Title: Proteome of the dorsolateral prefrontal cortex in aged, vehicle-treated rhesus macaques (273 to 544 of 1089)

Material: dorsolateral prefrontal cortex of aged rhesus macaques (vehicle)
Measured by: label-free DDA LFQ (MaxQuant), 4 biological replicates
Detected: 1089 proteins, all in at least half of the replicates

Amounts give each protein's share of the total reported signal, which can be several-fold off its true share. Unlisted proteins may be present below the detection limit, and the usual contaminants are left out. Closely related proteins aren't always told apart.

Gene name	Description	Abundance (%)
ATP6V1H	V-type proton ATPase subunit H	0.059
RTN1	Reticulon	0.058
LANCL1	Glutathione S-transferase LANCL1	0.058
DLD	Dihydrolipoyl dehydrogenase	0.058
RAB10	small monomeric GTPase	0.058
NDUFA10	NADH dehydrogenase [ubiquinone] 1 alpha subcomplex subunit 10, mitochondrial	0.057
LOC715954	Ig-like domain-containing protein	0.057
PIN1	Peptidyl-prolyl cis-trans isomerase	0.057
MAP2K1	Dual specificity mitogen-activated protein kinase kinase 1	0.057
CADM2	Cell adhesion molecule 2	0.056
PCBD1	Pterin-4-alpha-carbinolamine dehydratase	0.056
PHF24	PHD finger protein 24	0.056
RHOA	Ras homolog family member A	0.056
CD47	Leukocyte surface antigen CD47	0.055
PDIA3	Protein disulfide-isomerase	0.055
HSPB1	Heat shock protein beta-1	0.055
ATP5MG	ATP synthase membrane subunit g	0.055
ATP1B2	Sodium/potassium-transporting ATPase subunit beta	0.055
HRAS	small monomeric GTPase	0.055
OPALIN	Opalin	0.054
RTN4	Reticulon	0.054
PSAT1	Phosphoserine aminotransferase	0.054
CAPZA2	F-actin-capping protein subunit alpha	0.053
ACTN1	Actinin alpha 1	0.053
LOC711440	NADP-dependent oxidoreductase domain-containing protein	0.053
NDUFS3	NADH dehydrogenase [ubiquinone] iron-sulfur protein 3, mitochondrial	0.053
UBE2L3	E2 ubiquitin-conjugating enzyme	0.053
CCT3	T-complex protein 1 subunit gamma	0.053
HEPACAM	Hepatic and glial cell adhesion molecule	0.053
NCDN	Neurochondrin	0.052
DSTN	Destrin isoform a	0.052
USP5	Ubiquitin carboxyl-terminal hydrolase	0.052
NDUFV1	NADH dehydrogenase [ubiquinone] flavoprotein 1, mitochondrial	0.052
CALR	Calreticulin	0.051
HSPA12A	Heat shock 70 kDa protein 12A	0.05
PAFAH1B2	Platelet-activating factor acetylhydrolase IB subunit alpha2	0.05
GMFB	Glia maturation factor	0.05
H3-4	Histone H3	0.05
MAP1LC3B	Microtubule associated protein 1 light chain 3 beta	0.05
CANX	Calnexin	0.049
IFITM10	Cathepsin D	0.049
RAB2A	RAB2A, member RAS onco family	0.049
FH	Fumarate hydratase, mitochondrial	0.049
PFN1	Profilin	0.049
ATP6V0A1	V-type proton ATPase subunit a	0.049
SYNGR3	Synaptogyrin	0.049
AK1	Adenylate kinase 1	0.049
CLTB	Clathrin light chain	0.049
IDH3G	Isocitrate dehydrogenase [NAD] subunit, mitochondrial	0.049
ANK2	Ankyrin 2	0.048
SLC25A43	ADP/ATP translocase	0.048
EPN1	Epsin 1	0.048
SUCLG1	Succinate--CoA ligase [ADP/GDP-forming] subunit alpha, mitochondrial	0.048
LSAMP	Limbic system associated membrane protein	0.048
NAP1L4	Nucleosome assembly protein 1 like 4	0.047
CA2	Carbonic anhydrase	0.047
NDUFB4	NADH dehydrogenase [ubiquinone] 1 beta subcomplex subunit 4	0.047
PTPRZ1	Receptor-type tyrosine-protein phosphatase zeta	0.047
AHCYL1	Adenosylhomocysteinase like 1	0.047
MAPRE3	Microtubule-associated protein RP/EB family member 3	0.046
COX7A2	Cytochrome c oxidase subunit 7A2, mitochondrial	0.046
RALA	small monomeric GTPase	0.046
LANCL2	LanC-like protein 2	0.045
EIF4A2	RNA helicase	0.045
OPCML	Opioid binding protein/cell adhesion molecule like	0.045
NDUFB10	NADH dehydrogenase [ubiquinone] 1 beta subcomplex subunit 10	0.045
BCAN	Brevican core protein	0.045
SV2B	Synaptic vesicle glycoprotein 2B	0.045
PSD3	Pleckstrin and Sec7 domain containing 3	0.045
WDR1	WD repeat-containing protein 1	0.044
SEPTIN6	Septin	0.044
PTGDS	Prostaglandin-H2 D-isomerase	0.044
SEPTIN3	Neuronal-specific septin-3	0.044
ATP6V0D1	V-type proton ATPase subunit	0.044
EHD3	EH domain containing 3	0.044
VAPB	VAMP associated protein B and C	0.044
NDUFA6	NADH dehydrogenase [ubiquinone] 1 alpha subcomplex subunit 6	0.044
UBE2V2	Ubiquitin conjugating enzyme E2 V2	0.044
NRCAM	Neuronal cell adhesion molecule	0.043
SUCLA2	Succinate--CoA ligase [ADP-forming] subunit beta, mitochondrial	0.043
SRI	Sorcin	0.043
DCTN2	Dynactin subunit 2	0.043
CYRIB	CYFIP related Rac1 interactor B	0.043
SLC3A2	Amino acid transporter heavy chain SLC3A2	0.043
GNAI2	Guanine nucleotide-binding protein G(i) subunit alpha-2	0.043
PHB2	Prohibitin	0.042
GATD3	Glutamine amidotransferase class 1 domain containing 3	0.042
STIP1	Stress-induced-phosphoprotein 1	0.042
LOC706480	Nucleosome assembly protein 1-like 1	0.042
PDXK	Pyridoxal kinase	0.042
ANXA1	Annexin	0.042
REEP5	Receptor expression-enhancing protein	0.041
DNM3	Dynamin-3	0.041
PPP2CB	Serine/threonine-protein phosphatase	0.041
HDHD2	Haloacid dehalogenase-like hydrolase domain-containing protein 2	0.041
LOC706634	glutathione transferase	0.041
NDUFA2	NADH dehydrogenase [ubiquinone] 1 alpha subcomplex subunit 2	0.041
PHYHIPL	Phytanoyl-CoA 2-hydroxylase interacting protein like	0.04
HNRNPD	Heterogeneous nuclear ribonucleoprotein D0	0.04
IDH3B	Isocitrate dehydrogenase [NAD] subunit, mitochondrial	0.04
AP2A1	AP-2 complex subunit alpha	0.04
PGRMC1	Membrane-associated progesterone receptor component 1	0.04
ACTR1B	Actin related protein 1B	0.04
PFKP	ATP-dependent 6-phosphofructokinase	0.039
PLCB1	1-phosphatidylinositol 4,5-bisphosphate phosphodiesterase	0.039
SLC4A4	Anion exchange protein	0.039
MAP6	Microtubule associated protein 6	0.039
NNT	NAD(P) transhydrogenase, mitochondrial	0.039
SLC17A7	Vesicular glutamate transporter 1	0.039
OAT	Ornithine aminotransferase	0.039
MYH10	Myosin-10	0.039
DNM1L	Dynamin-1-like protein	0.039
PHB1	Prohibitin	0.038
ATP6V1D	V-type proton ATPase subunit D	0.038
SV2A	Synaptic vesicle glycoprotein 2A	0.038
NIPSNAP2	Nipsnap homolog 2	0.038
PHGDH	D-3-phosphoglycerate dehydrogenase	0.038
EIF5A	Eukaryotic translation initiation factor 5A	0.038
HNRNPU	Heterogeneous nuclear ribonucleoprotein U	0.038
ETFA	Electron transfer flavoprotein subunit alpha	0.038
WARS1	Tryptophan--tRNA ligase, cytoplasmic	0.038
RAB11B	small monomeric GTPase	0.038
ST13	Hsc70-interacting protein	0.038
CFL2	Cofilin-2	0.038
PRKAR2B	Protein kinase cAMP-dependent type II regulatory subunit beta	0.038
DLST	Dihydrolipoyllysine-residue succinyltransferase component of 2-oxoglutarate dehydrogenase complex, mitochondrial	0.037
VAT1	Synaptic vesicle membrane protein VAT-1 homolog	0.037
CCT4	T-complex protein 1 subunit delta	0.037
SLC6A1	Transporter	0.037
CAMKV	CaM kinase-like vesicle-associated protein	0.037
CUL5	Acetyl-CoA acetyltransferase, mitochondrial	0.037
SCRN1	Secernin 1	0.037
GNG7	Guanine nucleotide-binding protein subunit gamma	0.037
RAB5B	small monomeric GTPase	0.037
CLDN11	Claudin	0.037
COX5B		0.036
ATP6V1G2	V-type proton ATPase subunit G 2	0.036
COX7A2L	Cytochrome c oxidase subunit 7A2-like, mitochondrial	0.036
EEF1G	Elongation factor 1-gamma	0.036
CORO1A	Coronin	0.036
OGDH	2-oxoglutarate dehydrogenase complex component E1	0.036
LHPP	Phospholysine phosphohistidine inorganic pyrophosphate phosphatase	0.036
TPT1	Translationally-controlled tumor protein	0.036
CCT5	T-complex protein 1 subunit epsilon	0.036
TINF2	Ubiquitin-like protein NEDD8	0.036
CCT7	T-complex protein 1 subunit eta	0.036
RAB3C	Ras-related protein Rab-3	0.036
ACOT7	palmitoyl-CoA hydrolase	0.036
TF	Serotransferrin	0.036
MTPN	Myotrophin	0.036
ADD2	Adducin 2	0.035
HNRNPA1	Heterogeneous nuclear ribonucleoprotein A1	0.035
HINT2	Histidine triad nucleotide binding protein 2	0.035
HSPA5	Endoplasmic reticulum chaperone BIP	0.035
RIDA	2-iminobutanoate/2-iminopropanoate deaminase	0.035
SDHA	Succinate dehydrogenase [ubiquinone] flavoprotein subunit, mitochondrial	0.035
ATP6V1C1	V-type proton ATPase subunit C	0.035
OXR1	Oxidation resistance protein 1	0.034
AKR1B10		0.034
ATP2B4	Calcium-transporting ATPase	0.034
HPCAL4	Hippocalcin-like protein 4	0.034
JPT1	Small ubiquitin-related modifier 2	0.034
BLVRB	Flavin reductase (NADPH)	0.034
CAPZB	F-actin-capping protein subunit beta	0.034
DPYSL4	Dihydropyrimidinase-related protein 4	0.033
HPCAL1	Hippocalcin-like protein 1	0.033
SYNJ1	Synaptojanin-1	0.033
MSN	Moesin	0.033
SOD1	Superoxide dismutase [Cu-Zn]	0.033
NDRG1	N-myc downstream regulated 1	0.033
NDUFS7	NADH dehydrogenase [ubiquinone] iron-sulfur protein 7, mitochondrial	0.033
CCT6A	Chaperonin containing TCP1 subunit 6A	0.033
RAB7A	Ras-related protein Rab-7a	0.033
CD81	CD81 antigen	0.033
CAND1	Cullin associated and neddylation dissociated 1	0.033
ACTR3	Actin-related protein 3	0.033
SVIP	Small VCP interacting protein	0.032
COTL1	Coactosin-like protein	0.032
SET	SET nuclear proto-onco	0.032
HSP90B1	Endoplasmin	0.032
EEF1B2	Elongation factor 1-beta	0.032
RAP2A	Ras-related protein Rap-2	0.032
L1CAM	Neural cell adhesion molecule L1	0.032
TMOD2	Tropomodulin 2	0.032
LOC708660	Fatty-acid amide hydrolase 1	0.032
TTYH1	Protein tweety homolog	0.031
CCT2	T-complex protein 1 subunit beta	0.031
VCAN	Versican core protein	0.031
ACLY	ATP-citrate synthase	0.031
SLC2A3	Solute carrier family 2, facilitated glucose transporter member 3	0.031
TOMM70	Mitochondrial import receptor subunit TOM70	0.031
EFHD2	EF-hand domain family member D2	0.031
NAPG	Gamma-soluble NSF attachment protein	0.031
NDRG4	Protein NDRG4	0.031
NDUFB11	NADH dehydrogenase [ubiquinone] 1 beta subcomplex subunit 11, mitochondrial	0.03
HAGH	Hydroxyacylglutathione hydrolase, mitochondrial	0.03
CD200	OX-2 membrane glycoprotein	0.03
SH3GLB2	Endophilin-B2	0.03
ESD	S-formylglutathione hydrolase	0.03
ME3	Malic enzyme	0.03
NDUFS2	NADH dehydrogenase [ubiquinone] iron-sulfur protein 2, mitochondrial	0.03
ARPC2	Actin-related protein 2/3 complex subunit 2	0.03
LETM1	Mitochondrial proton/calcium exchanger protein	0.03
NDUFA12	NADH dehydrogenase [ubiquinone] 1 alpha subcomplex subunit 12	0.03
EPB41L2	Erythrocyte membrane protein band 4.1 like 2	0.03
ERMN	Ermin	0.03
GNB2	G protein subunit beta 2	0.03
ARPC5L	Actin-related protein 2/3 complex subunit 5	0.03
GDAP1	Ganglioside-induced differentiation-associated protein 1	0.03
CPLX1	Complexin-1	0.03
NDUFB8	NADH dehydrogenase [ubiquinone] 1 beta subcomplex subunit 8, mitochondrial	0.03
UGP2	UTP--glucose-1-phosphate uridylyltransferase	0.03
EPB41L1	Erythrocyte membrane protein band 4.1 like 1	0.029
APOA1	Apolipoprotein A-I	0.029
CADM4	Cell adhesion molecule 4	0.029
PTGES3	Prostaglandin E synthase 3	0.029
PCBP1	Poly(rC)-binding protein 1	0.029
GANAB	Neutral alpha-glucosidase AB	0.029
GNAQ	Guanine nucleotide-binding protein subunit alpha	0.029
ATP2A2	Calcium-transporting ATPase	0.029
PPA1	Inorganic pyrophosphatase	0.029
DBI	Acyl-CoA-binding protein	0.029
HSPH1	Heat shock protein 105 kDa	0.028
SH3BGRL	SH3 domain-binding glutamic acid-rich-like protein	0.028
HNRNPA3	Heterogeneous nuclear ribonucleoprotein A3	0.028
CACYBP	Calcyclin-binding protein	0.028
NDUFS6	NADH:ubiquinone oxidoreductase subunit S6	0.028
ECHS1	Enoyl-CoA hydratase, mitochondrial	0.028
PRNP	Major prion protein	0.028
PADI2	Protein-arginine deiminase	0.028
AKR1A1	Aldo-keto reductase family 1 member A1	0.028
PPP1R7	Protein phosphatase 1 regulatory subunit 7	0.028
NDUFS8	NADH dehydrogenase [ubiquinone] iron-sulfur protein 8, mitochondrial	0.028
NAPA	NSF attachment protein alpha	0.028
ALDH5A1	Succinate-semialdehyde dehydrogenase	0.028
ARF5	ADP-ribosylation factor	0.028
MAPK3	Mitogen-activated protein kinase	0.028
EIF5	Eukaryotic translation initiation factor 5	0.028
TPPP3	Tubulin polymerization-promoting protein family member 3	0.028
RPH3A	Rabphilin-3A	0.028
NEFM	Neurofilament medium polypeptide	0.028
DYNC1LI2	Dynein light intermediate chain	0.028
PAK1	non-specific serine/threonine protein kinase	0.028
SARS1	Serine--tRNA ligase, cytoplasmic	0.027
SCAMP1	Secretory carrier-associated membrane protein	0.027
AP2S1	AP-2 complex subunit sigma	0.027
PRKACB	cAMP-dependent protein kinase	0.027
SFPQ	Splicing factor proline and glutamine rich	0.027
FABP3	Fatty acid binding protein 3	0.027
APOE	Apolipoprotein E	0.027
PIP4K2B	1-phosphatidylinositol-5-phosphate 4-kinase	0.027
LRPPRC	Leucine-rich PPR motif-containing protein, mitochondrial	0.027
PRKCB	Protein kinase C	0.027
CYFIP2	Cytoplasmic FMR1-interacting protein	0.027
DCTN1	Dynactin subunit 1	0.026
CTNNB1	Catenin beta-1	0.026
ARPC3	Actin-related protein 2/3 complex subunit 3	0.026
GET3	Guided entry of tail-anchored proteins factor 3, ATPase	0.026
ALDH1A1	aldehyde dehydrogenase (NAD(+))	0.026
NDUFS4	NADH dehydrogenase [ubiquinone] iron-sulfur protein 4, mitochondrial	0.026
HSD17B10	3-hydroxyacyl-CoA dehydrogenase type-2	0.026
LASP1	LIM and SH3 domain protein 1	0.026
NDUFB5	NADH dehydrogenase [ubiquinone] 1 beta subcomplex subunit 5, mitochondrial	0.026
TFG	Protein TFG isoform 1	0.026
LGI1	Leucine-rich glioma-inactivated protein 1	0.026
NAXE	NAD(P)H-hydrate epimerase	0.025
HSPA4L	Heat shock 70 kDa protein 4L	0.025
PRXL2A	Peroxiredoxin-like 2A	0.025
CCT8	T-complex protein 1 subunit theta	0.025
VAPA	Vesicle-associated membrane protein-associated protein A	0.025
IARS2	Isoleucine--tRNA ligase, mitochondrial	0.025
HMGB1	High mobility group protein B1	0.025